**Ala-Ser**

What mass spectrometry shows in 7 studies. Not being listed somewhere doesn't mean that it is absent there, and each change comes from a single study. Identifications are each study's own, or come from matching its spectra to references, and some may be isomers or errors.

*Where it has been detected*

• jejunum lumen (Homo sapiens); 1 study
• intestinal lumen (Homo sapiens); 1 study
• stool (Homo sapiens); 1 study
• A549 cells (Homo sapiens); 1 study
• A549 cells (Homo sapiens with Rickettsia parkeri); 1 study
• liver (Mus musculus); 1 study
• feces (Mus musculus); 1 study
• hippocampus (Rattus norvegicus); 1 study

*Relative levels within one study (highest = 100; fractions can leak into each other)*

• Mus musculus: medulla 100, pons 97, midbrain 93, thalamus 74, down to hippocampus 35

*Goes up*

• high-cellulose purified diet with 8% inulin vs low-fiber purified diet, both with anti-PD-1 — feces of female C57BL/6J mice bearing subcutaneous tumors — 4× (n=6)

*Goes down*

• high-cellulose purified diet vs low-fiber purified diet, both with anti-PD-1 — feces of female C57BL/6J mice bearing subcutaneous tumors — 2.8× (n=6)